Title: Mytilus galloprovincialis Q6WV90 (Histone H4)

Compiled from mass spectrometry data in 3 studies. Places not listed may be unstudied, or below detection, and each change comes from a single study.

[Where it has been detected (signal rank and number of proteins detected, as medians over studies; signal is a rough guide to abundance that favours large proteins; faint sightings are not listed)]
• gill: #53 of 3600 (1 study)
• hemocytes: #96 of 1100 (1 study)
• oocytes: #540 of 2700 (1 study)